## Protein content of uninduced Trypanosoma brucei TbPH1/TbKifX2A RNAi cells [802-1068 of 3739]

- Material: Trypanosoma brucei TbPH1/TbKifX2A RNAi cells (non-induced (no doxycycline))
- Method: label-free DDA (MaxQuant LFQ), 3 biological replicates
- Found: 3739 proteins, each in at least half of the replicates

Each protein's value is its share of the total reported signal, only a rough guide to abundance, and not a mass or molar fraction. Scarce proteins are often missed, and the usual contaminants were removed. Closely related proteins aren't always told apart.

RNA-binding protein, putative (Tb927.11.530): 0.019%; hypothetical protein, conserved (Tb927.11.280): 0.019%; protein tyrosine phosphatase, putative (Tb927.10.10610): 0.018%; VAMP-associated protein, putative (Tb927.11.13230): 0.018%; glycerol-3-phosphate dehydrogenase (FAD-dependent), mitochondrial (Tb927.11.7380): 0.018%; Uncharacterised protein family (UPF0172), putative (Tb927.8.1570): 0.018%; proteasome regulatory non-ATP-ase subunit 3 (Tb927.11.2130): 0.018%; cytidine triphosphate synthase, putative (Tb927.1.1240): 0.018%; emp24/gp25L/p24 family/GOLD, putative (Tb927.4.4350): 0.018%; PQQ-like domain/Protein of unknown function (DUF1620), putative (Tb927.4.590): 0.018%; Ankyrin repeats (3 copies), putative (Tb927.3.4040): 0.018%.
hypothetical protein, conserved (Tb927.11.5180): 0.018%; Present in the outer mitochondrial membrane proteome 39-4 (Tb927.8.2280): 0.018%; 26S proteasome regulatory non-ATPase subunit (Tb927.3.5520): 0.018%; Zinc finger CCCH domain-containing protein 40 (Tb927.10.14950): 0.018%; protein transport protein SEC13 (Tb927.10.14180): 0.018%; hypothetical protein, conserved (Tb927.5.2560): 0.018%; Cell cycle sequence binding phosphoprotein, putative (Tb927.5.760): 0.018%; trans-sialidase, putative (Tb927.8.7350): 0.018%; alkyl-dihydroxyacetone phosphate synthase (Tb927.6.1500): 0.018%; calmodulin, putative (Tb927.9.6130): 0.018%; Glycerophosphoryl diester phosphodiesterase family, putative (Tb927.8.6080): 0.018%.
Elongation factor G1, mitochondrial, putative (Tb927.10.5010): 0.018%; hypothetical protein, conserved (Tb927.7.4250): 0.018%; Casein kinase II (Tb927.9.14430): 0.018%; dynein light chain, putative (Tb927.10.6670): 0.018%; NADH dehydrogenase (ubiquinone) 1 alpha subcomplex subunit, putative (Tb927.2.4380): 0.018%; DNA/RNA-binding protein Alba 4 (Tb927.4.2030): 0.018%; replication Factor A 28 kDa subunit, putative (Tb927.5.1700): 0.018%; proteasome regulatory non-ATP-ase subunit 10 (Tb927.8.570): 0.018%; pitrilysin-like metalloprotease (Tb927.8.1860): 0.017%; tryptophanyl-tRNA synthetase (Tb927.3.5580): 0.017%; proteasome subunit beta type-5, putative (Tb927.10.6080): 0.017%.
RNA-binding protein, putative (Tb927.8.6440): 0.017%; proteasome regulatory non-ATP-ase subunit 5 (Tb927.10.1550): 0.017%; Trans-2-enoyl-ACP reductase 2, putative (Tb927.7.7410): 0.017%; chaperone protein DnaJ, putative (Tb927.10.2290): 0.017%; receptor-type adenylate cyclase GRESAG 4, putative (Tb927.5.330): 0.017%; Intraflagellar transport protein 27 homolog (Tb927.3.5550): 0.017%; alanine aminotransferase (Tb927.1.3950): 0.017%; hypothetical protein, conserved (Tb927.9.2390): 0.017%; WD40/YVTN repeat-like-containing protein (Tb927.11.4900): 0.017%; eukaryotic translation initiation factor eIF2A, putative (Tb927.5.3450): 0.017%; acetyl-CoA carboxylase (Tb927.8.7100): 0.017%.
CCR4-NOT transcription complex subunit 11 (Tb927.8.1960): 0.017%; CYTH domain containing protein, putative (Tb927.10.15330): 0.017%; cytosolic coat protein, putative (Tb927.11.15230): 0.017%; Eukaryotic translation initiation factor 4E-1 (Tb927.11.2260): 0.017%; hypothetical protein, conserved (Tb927.10.10030): 0.017%; aconitase (Tb927.10.14000): 0.017%; Acetyl-CoA hydrolase (Tb927.3.4260): 0.017%; histone deacetylase 4 (Tb927.5.2900): 0.017%; hypothetical protein, conserved (Tb927.7.1280): 0.017%; Mitochondrial import inner membrane translocase subunit TIM62 (Tb927.8.1740): 0.017%; ubiquitin fold modifier protein, putative (Tb927.8.5380): 0.017%.
Flagellum attachment zone protein 3 (Tb927.11.12530): 0.017%; succinate dehydrogenase subunit 7 (Tb927.6.2490): 0.017%; hypothetical protein, conserved (Tb927.11.4850): 0.017%; hypothetical protein, conserved (Tb927.9.1380): 0.017%; eukaryotic translation initiation factor 4 gamma 3 (Tb927.8.4820): 0.017%; profilin (Tb927.11.13780): 0.017%; Archaic translocase of outer membrane 12 kDa subunit (Tb927.8.4380): 0.017%; proteasome beta-1 subunit, putative (Tb927.6.1260): 0.017%; hypothetical protein, conserved (Tb927.11.15680): 0.017%; Uncharacterized protein (Tb927.1.2750): 0.017%; ATP-dependent protease ATPase subunit HslU2 (Tb927.11.12230): 0.017%.
Phosducin, putative (Tb927.2.4850): 0.017%; Endonuclease/Exonuclease/phosphatase family, putative (Tb927.4.2430): 0.017%; proteasome beta 3 subunit, putative (Tb927.11.7270): 0.017%; trans-sialidase, putative (Tb927.5.440): 0.017%; proteasome regulatory ATPase subunit 3 (Tb927.6.1090): 0.017%; transcription elongation factor s-II, putative (Tb927.2.3580): 0.017%; succinate dehydrogenase subunit 3 (Tb927.6.4130): 0.017%; AP-3 complex subunit mu, putative (Tb927.4.2020): 0.017%; 2-oxoisovalerate dehydrogenase alpha subunit, putative (Tb927.10.660): 0.017%; adenylyl cyclase-associated protein, putative (Tb927.10.9250): 0.017%; ABC transport system ATP-binding protein, putative (Tb927.10.15530): 0.017%.
hypothetical protein, conserved (Tb927.11.6610): 0.016%; transmembrane emp24 domain-containing protein (Tb927.10.6640): 0.016%; Nucleoporin NUP109 (Tb927.11.15990): 0.016%; Tb927.4.410: 0.016%; elongation factor, putative (Tb927.11.190): 0.016%; protein farnesyltransferase alpha subunit, putative (Tb927.3.4490): 0.016%; protein transport protein SEC31, putative (Tb927.11.6170): 0.016%; Protein arginine N-methyltransferase 1 catalytic subunit (Tb927.1.4690): 0.016%; ribosome biogenesis protein, putative (Tb927.10.14680): 0.016%; Emopamil binding protein, putative (Tb927.11.1690): 0.016%, detected in 2 of 3; hypothetical protein, conserved (Tb927.10.13800): 0.016%.
inorganic pyrophosphatase, putative (Tb927.3.2840): 0.016%; flagellar pocket cytoskeletal protein bilbo1 (Tb927.11.12150): 0.016%; multiprotein-bridging factor 1, putative (Tb927.10.14810): 0.016%; PTP1-interacting protein, 39 kDa (Tb927.9.6100): 0.016%; mitochondrial DNA polymerase beta (Tb927.5.2780): 0.016%; putative succinate dehydrogenase subunit (Tb927.5.510): 0.016%; ATP-binding cassette sub-family F member 1, putative (Tb927.10.10880): 0.016%; GRAM domain containing protein, putative (Tb927.9.7110): 0.016%; Uncharacterised protein family (UPF0160), putative (Tb927.11.12940): 0.016%; nucleolar RNA-binding protein, putative (Tb927.8.750): 0.016%; N-myristoyltransferase (Tb927.10.14240): 0.016%.
radial spoke protein RSP9, putative (Tb927.8.810): 0.016%; hypothetical protein, conserved (Tb927.6.1470): 0.016%; RNA-binding protein 38, putative (Tb927.11.5850): 0.016%; Dynein intermediate chain 1, axonemal (Tb927.11.5000): 0.016%; Ankyrin repeats (3 copies), putative (Tb927.9.8990): 0.016%; proteasome regulatory ATPase subunit 2 (Tb927.11.3740): 0.016%; ras-related protein RAB7, putative (Tb927.9.11000): 0.016%; proteasome regulatory non-ATPase subunit 6 (Tb927.2.2440): 0.016%; thymidylate kinase, putative (Tb927.8.3910): 0.016%; Adenylate kinase, nuclear (Tb927.6.3210): 0.016%; guide RNA associated protein 1 (Tb927.2.3800): 0.016%.
RNA-binding protein, putative (Tb927.9.6870): 0.016%; Eukaryotic translation initiation factor 4 gamma 5 (Tb927.8.4500): 0.016%; glyceraldehyde-3-phosphate dehydrogenase, putative (Tb927.9.9820): 0.016%; Nucleoporin NUP59 (Tb927.11.2670): 0.016%; protein transport protein SEC61 subunit alpha, putative (Tb927.11.6230): 0.016%; procyclic-enriched flagellar receptor adenylate cyclase 3 (Tb927.7.7470): 0.016%; serine/threonine protein phosphatase 5 (Tb927.10.13670): 0.016%; Ubiquitin-like protein 11 (Tb927.6.3140): 0.015%; CCR4-associated factor 1 (Tb927.6.600): 0.015%; developmentally regulated GTP-binding protein, putative (Tb927.10.6800): 0.015%; Basal body protein (Tb927.11.10660): 0.015%.
hypothetical protein, conserved (Tb927.4.4700): 0.015%; hypothetical protein, conserved (Tb927.10.12410): 0.015%; flagellar radial spoke protein-like, putative (Tb927.3.3690): 0.015%; Eukaryotic translation initiation factor 4E-3 (Tb927.11.11770): 0.015%; Casein kinase II subunit beta, putative (Tb927.11.10820): 0.015%; vacuolar protein sorting-associated protein 45, putative (Tb927.10.6780): 0.015%; retrotransposon hot spot protein 5 (RHS5), putative (Tb927.1.420): 0.015%; General negative regulator of transcription subunit 5 (Tb927.3.1920): 0.015%; heat shock protein DNAJ, putative (Tb927.7.2070): 0.015%; Replication factor A protein 1 (Tb927.11.9130): 0.015%; hypothetical protein, conserved (Tb927.11.9400): 0.015%.
Component of motile flagella protein 46 (Tb927.6.5030): 0.015%; proteasome regulatory ATPase subunit 1 (Tb927.7.2500): 0.015%; mevalonate kinase, putative (Tb927.4.4070): 0.015%; Degradation arginine-rich protein for mis-folding, putative (Tb927.5.1160): 0.015%; alanyl-tRNA synthetase, putative (Tb927.6.700): 0.015%; basal body component, putative (Tb927.8.4210): 0.015%; FLA1-binding protein (Tb927.8.4100): 0.015%; adenylate kinase, putative (Tb927.10.5760): 0.015%; oligosaccharyl transferase subunit, putative (Tb927.5.900): 0.015%; cyclophilin-type peptidyl-prolyl cis-trans isomerase, putative (Tb927.7.280): 0.015%; methyltransferase domain containing protein, putative (Tb927.7.6890): 0.015%.
Eukaryotic translation initiation factor 4E type 6 (Tb927.7.1670): 0.015%; chaperonin HSP60, mitochondrial precursor, putative (Tb927.6.4090): 0.015%; EnigmRBP2 (Tb927.9.9550): 0.015%; protein phosphatase 4, putative (Tb927.11.16970): 0.015%; chaperone protein DnaJ, putative (Tb927.9.12730): 0.015%; retrotransposon hot spot protein 1 (RHS1), putative (Tb927.2.370): 0.015%; mevalonate diphosphate decarboxylase (Tb927.10.14070): 0.015%; Kinetoplastid-specific Protein Phosphatase 1 (Tb927.5.4380): 0.015%; hypothetical protein, conserved (Tb927.8.5070): 0.015%; peptidase t, putative (Tb927.7.6270): 0.015%; atp-binding cassette sub-family e member 1 (Tb927.10.1630): 0.015%.
Pescadillo N-terminus/BRCA1 C Terminus (BRCT) domain containing protein, putative (Tb927.9.8200): 0.015%; Fatty acyl-CoA reductase, putative (Tb927.8.6640): 0.015%; protein disulfide isomerase 1 (Tb927.4.2450): 0.015%; hypothetical protein, conserved (Tb927.7.6420): 0.015%; proteasome subunit beta type-2, putative (Tb927.10.4710): 0.015%; deoxyribose-phosphate aldolase, putative (Tb927.7.5680): 0.015%; F-box and WD40 domain containing protein (Tb927.7.3040): 0.015%; CCR4-NOT transcription complex subunit 10, putative (Tb927.10.8720): 0.015%; mitochondrial carrier protein (Tb927.2.2970): 0.015%; Aldehyde dehydrogenase 3, putative (Tb927.6.3050): 0.015%; nucleolar GTP-binding protein 1 (Tb927.11.3120): 0.015%.
proteasome regulatory ATPase subunit 5 (Tb927.7.2550): 0.015%; hypothetical protein, conserved (Tb927.7.4910): 0.015%; UV excision repair RAD23 protein, putative (Tb927.6.4650): 0.015%; NAD dependent epimerase/dehydratase family, putative (Tb927.4.1540): 0.014%; cytoplasmic translation machinery associated protein, putative (Tb927.11.7100): 0.014%; guanylate kinase, putative (Tb927.10.11700): 0.014%; Tb-292 membrane associated protein (Tb927.3.5530): 0.014%; Regulatory subunit of type II PKA R-subunit, putative (Tb927.9.10890): 0.014%; Mitochondrial-processing peptidase subunit beta (Tb927.9.4520): 0.014%; small GTPase (Tb927.11.15030): 0.014%; hypothetical protein, conserved (Tb927.6.2210): 0.014%.
retrotransposon hot spot protein 4 (RHS4), putative (Tb927.2.470): 0.014%; hypothetical protein, conserved (Tb927.6.1990): 0.014%; Protein translation factor SUI1 homolog, putative (Tb927.11.5840): 0.014%; hypothetical protein, conserved (Tb927.10.2810): 0.014%; Putative Phosphatase/Protein of unknown function DUF89, putative (Tb927.7.5210): 0.014%; parkin coregulated gene protein (Tb927.3.2310): 0.014%; Myosin-like protein 2 (Tb927.9.1340): 0.014%; RNA-binding protein, putative (Tb927.6.2550): 0.014%; Chaperonin HSP60, mitochondrial (Tb927.11.15040): 0.014%; protease regulatory ATPase subunit 4 (Tb927.10.3520): 0.014%; ATP synthase, putative (Tb927.11.9420): 0.014%.
Eukaryotic translation initiation factor 4E-4 (Tb927.6.1870): 0.014%; RNA-editing-associated protein 1 (Tb927.10.9720): 0.014%; NADH-ubiquinone oxidoreductase complex I subunit, putative (Tb927.10.7610): 0.014%; mitochondrial carrier protein (Tb927.7.3940): 0.014%; hypothetical protein, conserved (Tb927.11.8270): 0.014%; hypothetical protein, conserved (Tb927.10.6020): 0.014%; zinc finger protein family member, putative (Tb927.10.12330): 0.014%; proteasome beta 2 subunit, putative (Tb927.9.11330): 0.014%; Aminotransferase class IV, putative (Tb927.4.2240): 0.014%; Rab-like 5, small G protein (Tb927.11.16830): 0.014%; hypothetical protein, conserved (Tb927.8.2470): 0.014%.
proteasome regulatory non-ATP-ase subunit 2 (Tb927.11.9220): 0.014%; intraflagellar transport protein 172 (Tb927.10.1170): 0.014%; tRNA import complex component, putative (Tb927.9.11220): 0.014%; hypothetical protein (Tb927.9.8815): 0.014%; Alpha/beta hydrolase family, putative (Tb927.4.600): 0.014%; small nuclear ribonucleoprotein Sm-G (Tb927.11.14310): 0.014%; proteasome regulatory non-ATP-ase subunit (Tb927.11.14430): 0.014%; Nucleolar protein 127 (Tb927.8.3870): 0.014%; zinc finger CCCH domain containing protein 44 (Tb927.11.7890): 0.014%; adenylate kinase, putative (Tb927.10.830): 0.014%; peptidyl-prolyl cis-trans isomerase (cyclophilin- 40), putative (Tb927.9.9780): 0.014%.
mRNA turnover protein 4 homolog, putative (Tb927.10.10010): 0.014%; Major vault protein (Tb927.5.4460): 0.014%; Dynein intermediate chain, axonemal (Tb927.11.14300): 0.014%; hypothetical protein, conserved (Tb927.3.4970): 0.013%; N-acetyltransferase subunit ARD1 (Tb927.11.4530): 0.013%; glucosamine-6-phosphate isomerase, putative (Tb927.11.16770): 0.013%; hypothetical protein, conserved (Tb927.7.6990): 0.013%; hydroxyacylglutathione hydrolase, putative (Tb927.6.1080): 0.013%; Tumour suppressor, Mitostatin, putative (Tb927.6.4520): 0.013%; peptidyl-prolyl cis-trans isomerase, putative (Tb927.10.4620): 0.013%; dynein heavy chain, putative (Tb927.8.3250): 0.013%.
hypothetical protein, conserved (Tb927.11.6460): 0.013%; rRNA processing protein, putative (Tb927.9.15060): 0.013%; NADH-cytochrome b5 reductase, putative (Tb927.11.15550): 0.013%; 60S ribosomal protein L39, putative (Tb927.8.5260): 0.013%; proteasome regulatory non-ATPase subunit 11 (Tb927.10.3030): 0.013%; stomatin-like protein, putative (Tb927.5.520): 0.013%; dynein light chain 1, axonemal (Tb927.11.5680): 0.013%; Basal body protein (Tb927.8.4580): 0.013%; paraflagellar rod component par4, putative (Tb927.5.4480): 0.013%; hypothetical protein, conserved (Tb927.3.4250): 0.013%; C-8 sterol isomerase, putative (Tb927.3.4650): 0.013%.
cytochrome oxidase subunit IX, putative (Tb927.10.8320): 0.013%; pre-mRNA splicing factor 19 (Tb927.2.5240): 0.013%; 3-keto-dihydrosphingosine reductase (Tb927.10.4040): 0.013%; Domain of unknown function (DUF3846)/TPR repeat, putative (Tb927.11.9910): 0.013%; MYND finger, putative (Tb927.7.7070): 0.013%; dynein light chain Tctex-type, putative (Tb927.11.3660): 0.013%; retrotransposon hot spot protein (PHS), putative (Tb11.v5.0624): 0.013%; Sec7 domain containing protein, putative (Tb927.4.2200): 0.013%; mitogen-activated protein kinase 11, putative (Tb927.10.12040): 0.013%; DUF2407 ubiquitin-like domain containing protein, putative (Tb927.10.390): 0.013%; ubiquinone biosynthesis methyltransferase, putative (Tb927.11.10510): 0.013%.
DnaJ homolog, putative (Tb927.11.15130): 0.013%; Temperature dependent protein affecting M2 dsRNA replication, putative (Tb927.10.1490): 0.013%; hypothetical protein, conserved (Tb927.11.2540): 0.013%; pteridine reductase 1 (Tb927.8.2210): 0.013%; cyclophilin type peptidyl-prolyl cis-trans isomerase, putative (Tb927.9.3440): 0.013%; Protein of unknown function DUF84, putative (Tb927.4.4660): 0.013%; nucleolar protein, putative (Tb927.4.3840): 0.013%; RNA cytidine acetyltransferase (Tb927.5.2530): 0.013%; peroxin 14, putative (Tb927.10.240): 0.013%; peroxisome targeting signal 1 receptor (Tb927.5.1100): 0.013%; nucleoside 2-deoxyribosyltransferase (Tb927.5.1360): 0.013%.
Mitochondrial-processing peptidase subunit alpha (Tb927.2.4110): 0.013%; Inhibitor of apoptosis-promoting Bax1, putative (Tb927.11.5820): 0.013%; UTP-glucose-1-phosphate uridylyltransferase (Tb927.10.13130): 0.013%; N-acetyltransferase, putative (Tb927.10.3150): 0.013%; nucleosome assembly protein (NAP), putative (Tb927.3.4880): 0.012%; paraflagellar rod component, putative (Tb927.8.3790): 0.012%; Trm112p-like protein, putative (Tb927.7.4820): 0.012%; Phosphatidylinositol 4-phosphate 5-kinase, putative (Tb927.7.6910): 0.012%; mitochondrial ribosomal protein L21 (Tb927.7.4140): 0.012%; hypothetical protein (Tb927.9.13200): 0.012%, detected in 2 of 3; 170 kDa glucose-regulated protein, putative (Tb927.9.9860): 0.012%.
hypothetical protein, conserved (Tb927.8.1950): 0.012%; inositol polyphosphate 1-phosphatase, putative (Tb927.8.7170): 0.012%; paraflagellar rod component, putative (Tb927.10.8930): 0.012%.